Spliceosome RNA helicase DDX39B (DDX39B), Homo sapiens (entries 1 to 244 of 1224)

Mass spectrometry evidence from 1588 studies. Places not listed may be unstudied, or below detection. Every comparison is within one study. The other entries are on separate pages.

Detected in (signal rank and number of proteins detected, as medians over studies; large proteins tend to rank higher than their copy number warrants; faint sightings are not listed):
NCI-H660 cells: rank 13 of 9500 (1 study)
hESC-derived organoids: rank 37 of 7200 (1 study)
WaGa cells (Homo sapiens with Merkel cell polyomavirus): rank 35 of 4200 (1 study)
PeTa cells: rank 42 of 3700 (1 study)
OV231 cells: rank 62 of 7200 (1 study)
CHP-212 cells: rank 36 of 1900 (1 study)
MKL-1 cells (Homo sapiens with Merkel cell polyomavirus): rank 53 of 3900 (1 study)
KYSE-270 cells: rank 78 of 8300 (1 study)
SU.86.86 cells: rank 86 of 7900 (1 study)
peripheral blood AML blasts: rank 72 of 5500 (1 study)
peripheral blood leukemia cells: rank 75 of 5600 (3 studies, 64 to 77)
diffuse intrinsic pontine glioma cells: rank 51 of 2600 (1 study)
PSN1 cells: rank 100 of 8900 (1 study)
HEK293T cells (Homo sapiens with Severe acute respiratory syndrome coronavirus 2): rank 78 of 5200 (1 study)
Burkitt lymphoma tumor: rank 77 of 4900 (1 study)
MFM223 and MDA-MB-231 cells: rank 93 of 6900 (1 study)
VCaP cells: rank 95 of 7100 (1 study)
Flp-In T-REx 293 cells: rank 100 of 8300 (1 study)
pancreatic cancer cells: rank 93 of 6300 (3 studies, 56 to 1700)
SW1463 cells: rank 110 of 8600 (1 study)
Ewing sarcoma cells: rank 100 of 7300 (1 study)
peripheral blood leukocytes: rank 79 of 4100 (1 study)
EGI-1 cells: rank 96 of 5800 (1 study)
stem cell-derived islets: rank 87 of 4700 (1 study)
JeKo-1 cells: rank 99 of 5500 (1 study)
thymus: rank 76 of 3100 (1 study)
A375R cells: rank 100 of 5600 (1 study)
1411H cells: rank 64 of 2100 (1 study)
CD34+ bone marrow cells: rank 90 of 4100 (1 study)
gastric cancer cell lines: rank 120 of 7500 (1 study)
KARPAS-45 cells: rank 82 of 3400 (1 study)
MDA-MB-415 cells: rank 90 of 4000 (1 study)
trophectoderm-like cells: rank 130 of 8600 (1 study)
naive T cells: rank 100 of 5400 (1 study)
DKFZ-BT40 cells: rank 110 of 5600 (1 study)
H9 embryonic stem cells: rank 97 of 4600 (1 study)
UT-7 cells: rank 110 of 5900 (1 study)
SK-HEP-1 cells: rank 88 of 3600 (1 study)
neural progenitor cells: rank 110 of 5700 (5 studies, 86 to 740)
memory T cells: rank 110 of 5500 (1 study)
COR-L24 cells: rank 140 of 8500 (1 study)
iPSC-derived cardiac cells: rank 120 of 6800 (1 study)
N/TERT-1 keratinocytes: rank 120 of 6900 (1 study)
cultured adipocytes: rank 120 of 6000 (1 study)
H441 cells: rank 130 of 7600 (3 studies, 130 to 170)
prostate cancer cells: rank 140 of 8400 (2 studies, 130 to 150)
patient-derived glioblastoma cells: rank 98 of 4100 (1 study)
LUHMES cells: rank 110 of 4700 (2 studies, 59 to 150)
lentoid bodies: rank 150 of 8700 (1 study)
triple-negative breast cancer cells: rank 75 of 2300 (1 study)
CD34+ hematopoietic stem/progenitor cells: rank 130 of 7000 (1 study)
acute myeloid leukemia cells: rank 100 of 4300 (1 study)
ML-2 cells: rank 120 of 5800 (1 study)
P12-ICHIKAWA cells: rank 92 of 3300 (1 study)
KG-1 cells: rank 120 of 6000 (1 study)
ALL-SIL cells: rank 93 of 3300 (1 study)
DKFZ-BT66 cells: rank 120 of 5700 (1 study)
H1299 cells: rank 140 of 7300 (3 studies, 87 to 320)
kidney organoids: rank 100 of 3800 (2 studies, 91 to 110)
EOL-1 cells: rank 120 of 5900 (1 study)
SK-N-BE(2) cells (Homo sapiens with Human alphaherpesvirus 3): rank 120 of 5600 (1 study)
HEK293T cells: rank 110 of 4700 (50 studies, middle half 70 to 190)
Expi293F cells: rank 96 of 3400 (1 study)
RH36 cells: rank 110 of 4300 (1 study)
induced pluripotent stem cells: rank 140 of 7000 (20 studies, middle half 110 to 230)
proximal tubular epithelial cells: rank 140 of 6400 (1 study)
OECM-1 cells: rank 140 of 6700 (1 study)
LOUCY cells: rank 100 of 3600 (1 study)
EA.hy926 cells: rank 150 of 7900 (2 studies, 140 to 170)
OV81.2 cells: rank 150 of 7200 (1 study)
CD4+ T cells: rank 130 of 5200 (4 studies, 44 to 410)
cultured cancer cells: rank 160 of 8300 (1 study)
MOLM-13 cells: rank 130 of 4800 (4 studies, 87 to 300)
TT cells: rank 160 of 8100 (1 study)
LGG275 astrocytoma cells: rank 130 of 5300 (1 study)
PEER cells: rank 110 of 3400 (1 study)
RS4;11 cells: rank 140 of 5800 (1 study)
patient-derived tumoroids: rank 150 of 6600 (1 study)
PNT1A cells: rank 140 of 5300 (1 study)
lymphoma cell lines: rank 180 of 9100 (1 study)
CCRF-CEM cells: rank 120 of 3600 (1 study)
iPSC-derived myoblasts: rank 150 of 5700 (1 study)
iPS cells: rank 110 of 3400 (5 studies, 76 to 370)
pluripotent stem cell-derived neurons: rank 130 of 4100 (1 study)
Mono-Mac-6 cells: rank 150 of 6000 (1 study)
VL-17A cells: rank 160 of 6100 (1 study)
HPB-ALL cells: rank 110 of 3200 (1 study)
HEL92.1.7 cells: rank 150 of 5800 (1 study)
KG-1a cells: rank 160 of 6000 (1 study)
NCI-H23 cells: rank 150 of 5400 (2 studies, 100 to 200)
pluripotent stem cells: rank 150 of 5600 (1 study)
iPSC-derived neurons: rank 170 of 6800 (6 studies, 120 to 470)
AC16 cells: rank 160 of 6500 (2 studies, 160 to 170)
iPSC-derived midbrain progenitor cells: rank 170 of 6700 (1 study)
HEK293 cells: rank 150 of 5100 (52 studies, middle half 92 to 240)
iPSC-derived endothelial cells: rank 170 of 6700 (1 study)
tumor pericytes: rank 150 of 5600 (1 study)
IMR-32 cells: rank 120 of 3200 (1 study)
colon cancer cells: rank 160 of 6100 (1 study)
K562 cells: rank 160 of 5900 (24 studies, middle half 110 to 310)
OVCAR-3 cells: rank 180 of 7300 (3 studies, 70 to 420)
SET-2 cells: rank 160 of 5900 (1 study)
SW1990 cells: rank 180 of 7000 (1 study)
low-density neutrophils: rank 120 of 3200 (1 study)
AGS cells: rank 160 of 5300 (3 studies, 150 to 170)
induced neurons: rank 170 of 5900 (5 studies, 21 to 540)
NT2-D1 cells: rank 150 of 4800 (1 study)
OE33 cells: rank 150 of 4600 (2 studies, 130 to 170)
2102Ep cells: rank 120 of 3200 (1 study)
92-1 cells: rank 120 of 2900 (1 study)
chronic lymphocytic leukemia cells: rank 140 of 3800 (3 studies, 98 to 520)
MM6 cells: rank 170 of 5900 (1 study)
SKM-1 cells: rank 170 of 6000 (1 study)
OCI-AML3 cells: rank 150 of 4300 (3 studies, 140 to 380)
BT40 cells: rank 160 of 4600 (1 study)
pancreatic neuroendocrine neoplasm: rank 190 of 7000 (1 study)
ME-1 cells: rank 180 of 5800 (1 study)
HEK293 Flp-In cells: rank 210 of 8400 (1 study)
KM12SM cells: rank 190 of 6700 (1 study)
HSB-2 cells: rank 130 of 3300 (1 study)
22Rv1 cells: rank 170 of 5100 (9 studies, middle half 140 to 570)
A431/CCKBR cells: rank 140 of 3500 (1 study)
H1688 cells: rank 110 of 2200 (1 study)
SW620 cells: rank 170 of 5000 (6 studies, 81 to 490)
SK-N-SH cells: rank 140 of 3300 (1 study)
MIA PaCa-2 cells: rank 170 of 5100 (13 studies, middle half 120 to 300)
iPSC-derived dopaminergic neurons: rank 220 of 8800 (1 study)
SW480 cells: rank 190 of 6500 (9 studies, middle half 180 to 390)
H460 cells: rank 160 of 4800 (2 studies, 100 to 230)
THP-1 cells (Homo sapiens with Semliki Forest virus): rank 170 of 4900 (1 study)
OMM2.5 cells: rank 140 of 3400 (1 study)
MOLT-16 cells: rank 140 of 3400 (1 study)
HBEC3-KT cells: rank 170 of 4600 (1 study)
iPSC-derived astrocytes (Homo sapiens with JC polyomavirus): rank 220 of 7600 (1 study)
lung adenocarcinoma cells: rank 210 of 7100 (2 studies, 180 to 240)
hTERT RPE-1 cells: rank 210 of 7100 (3 studies, 150 to 1800)
PLB-985 cells: rank 190 of 5900 (1 study)
oral squamous cell carcinoma: rank 170 of 4600 (1 study)
PL45 cells: rank 120 of 2500 (1 study)
MKN cells: rank 120 of 2200 (1 study)
HK-2 cells: rank 170 of 4600 (2 studies, 77 to 270)
T-ALL cells: rank 180 of 4800 (2 studies, 150 to 210)
epidermal keratinocytes: rank 150 of 3400 (2 studies, 110 to 190)
SK-N-SH cells (Homo sapiens with Japanese encephalitis virus): rank 150 of 3200 (1 study)
umbilical vein endothelial cells: rank 170 of 4100 (6 studies, 140 to 340)
brain organoids (Homo sapiens with Oropouche virus): rank 190 of 5200 (1 study)
LNCaP-abl cells: rank 110 of 1900 (1 study)
AsPC-1 cells: rank 160 of 4000 (3 studies, 160 to 390)
UPMD2 cells: rank 150 of 3200 (1 study)
KM12 cells: rank 190 of 5500 (2 studies, 37 to 350)
brainstem organoids: rank 140 of 3000 (1 study)
HFF-1 cells (Homo sapiens with Human betaherpesvirus 5): rank 190 of 5100 (1 study)
thyroid gland: rank 170 of 4100 (2 studies, 150 to 190)
SK-N-SH cells (Homo sapiens with West Nile virus): rank 150 of 3200 (1 study)
SUP-T1 cells: rank 140 of 2700 (2 studies, 130 to 150)
451Lu cells: rank 170 of 4000 (1 study)
fibroblasts (Homo sapiens with Human betaherpesvirus 5): rank 220 of 6900 (1 study)
THP-1 macrophages (Homo sapiens with Vaccinia virus): rank 230 of 7200 (1 study)
A549 cells (Homo sapiens with Human adenovirus C serotype 5): rank 200 of 5600 (1 study)
gastric tumor tissue immune cells: rank 110 of 1600 (1 study)
LM3 cells: rank 200 of 5300 (1 study)
regulatory T cells: rank 150 of 3100 (1 study)
TEX cells: rank 220 of 6800 (1 study)
LS1034 cells: rank 240 of 7900 (1 study)
MD55A3 cells: rank 240 of 7700 (1 study)
Merkel cell carcinoma xenograft tumor (Homo sapiens with Mus musculus): rank 280 of 11000 (1 study)
PL-21 cells: rank 210 of 5700 (1 study)
SH-SY5Y cells: rank 230 of 7000 (15 studies, middle half 150 to 330)
transplanted colon organoids: rank 190 of 4700 (1 study)
MV4-11 cells: rank 220 of 6300 (6 studies, 83 to 530)
SK-N-BE(2)-C cells: rank 190 of 4700 (1 study)
DLD-1 cells: rank 170 of 3800 (9 studies, middle half 140 to 360)
HCT116 cells: rank 200 of 5100 (34 studies, middle half 180 to 460)
OVCAR-8 cells: rank 220 of 6000 (3 studies, 120 to 240)
differentiated neural progenitor cells: rank 220 of 5900 (1 study)
BJ-5ta cells: rank 220 of 6400 (1 study)
iPSC-derived cortical neurons: rank 210 of 5500 (2 studies, 62 to 350)
OCI-AML5 cells: rank 220 of 5900 (1 study)
HL-60 cells: rank 190 of 4600 (6 studies, 100 to 510)
AML blasts: rank 210 of 5800 (2 studies, 89 to 340)
MEG-01 cells: rank 240 of 7300 (2 studies, 120 to 360)
SIG-M5 cells: rank 220 of 5800 (1 study)
HFFF-TERT fibroblasts (Homo sapiens with human cytomegalovirus): rank 210 of 5800 (1 study)
SK-N-BE(2) cells: rank 230 of 6600 (2 studies, 110 to 350)
neural stem cell spheroids: rank 150 of 2600 (1 study)
KM12C cells: rank 240 of 6800 (1 study)
HUVEC-CS cells: rank 220 of 5900 (1 study)
WM239A cells: rank 240 of 7200 (1 study)
enteroids: rank 230 of 6300 (1 study)
cortical neurons: rank 140 of 2200 (1 study)
Ewing sarcoma xenograft tumors (Homo sapiens with Mus musculus): rank 220 of 5600 (1 study)
SD-1 cells: rank 220 of 5700 (1 study)
GAMG cells: rank 240 of 7000 (2 studies, 140 to 350)
HPNE cells: rank 210 of 4900 (1 study)
Panc-1 cells: rank 220 of 5300 (9 studies, middle half 160 to 300)
RC-K8 cells: rank 260 of 7800 (1 study)
HCC1937 cells: rank 190 of 4100 (1 study)
THP-1 cells: rank 200 of 4400 (20 studies, middle half 150 to 420)
PC-3 and PC-3M cells: rank 150 of 2600 (1 study)
HSMM-C3 cells: rank 190 of 4100 (1 study)
PEO1 cells: rank 240 of 6300 (1 study)
C-28/I2 cells: rank 190 of 3800 (1 study)
pancreatic duct-like organoids: rank 220 of 5200 (2 studies, 190 to 250)
conventional CD4+ T cells: rank 170 of 3000 (1 study)
cerebral organoids: rank 230 of 5400 (9 studies, middle half 190 to 280)
CD3+ T cells: rank 170 of 3100 (1 study)
jejunal enteroids: rank 260 of 6700 (1 study)
HD-MB03 cells: rank 210 of 4300 (2 studies, 140 to 270)
N/TERT keratinocytes: rank 210 of 4700 (1 study)
U2OS cells: rank 220 of 4800 (20 studies, middle half 140 to 510)
SKOV3-IP1 cells: rank 250 of 6300 (1 study)
T-REx-293 cells: rank 270 of 7100 (2 studies, 110 to 420)
umbilical cord blood: rank 150 of 2200 (1 study)
cardiac microtissue: rank 180 of 3300 (1 study)
medulloblastoma: rank 280 of 7700 (2 studies, 140 to 410)
Huh1 cells: rank 240 of 5900 (2 studies, 210 to 280)
HAP1 cells: rank 270 of 7000 (10 studies, middle half 200 to 390)
C3A cells: rank 190 of 3400 (1 study)
HT-1080 cells: rank 230 of 5000 (5 studies, 140 to 590)
A549-ACE2 cells (Homo sapiens with Severe acute respiratory syndrome-related coronavirus): rank 250 of 5700 (1 study)
embryonic stem cells: rank 270 of 7100 (6 studies, 81 to 940)
A549-ACE2 cells (Homo sapiens with Severe acute respiratory syndrome coronavirus 2): rank 250 of 5700 (3 studies, 180 to 1100)
UPMM3 cells: rank 190 of 3200 (1 study)
ovarian tumor: rank 280 of 7300 (3 studies, 160 to 410)
RD cells (Homo sapiens with Enterovirus A71): rank 170 of 2600 (1 study)
BE(2)-C cells: rank 240 of 5400 (2 studies, 190 to 300)
A549-ACE2 cells: rank 250 of 5700 (3 studies, 180 to 1100)
NUGC cells: rank 160 of 2200 (1 study)
WPMY-1 cells: rank 190 of 3100 (1 study)
fibroblasts (Homo sapiens with human cytomegalovirus): rank 280 of 6600 (1 study)
HepG2 cells: rank 260 of 5800 (21 studies, middle half 140 to 390)
MDA-MB-468 cells: rank 260 of 5600 (5 studies, 150 to 1400)
RKO cells: rank 250 of 5200 (9 studies, middle half 120 to 310)
Huh7 cells: rank 290 of 6900 (13 studies, middle half 220 to 920)
CD8+ T cell clones: rank 190 of 2800 (1 study)
NCI-H2030 cells: rank 260 of 5600 (2 studies, 220 to 300)
NBL-S cells: rank 220 of 3900 (1 study)
HPAF-II cells: rank 180 of 2700 (3 studies, 140 to 190)
A549 cells (Homo sapiens with Influenza A virus): rank 300 of 7100 (4 studies, 250 to 350)
liver sinusoidal endothelial cells: rank 290 of 6800 (1 study)
embryo: rank 120 of 1200 (1 study)
Huh7 xenograft tumor (Homo sapiens with Mus musculus): rank 240 of 4400 (1 study)
pancreatic tumor epithelium: rank 200 of 3200 (1 study)
gastric tumor tissue: rank 140 of 1500 (1 study)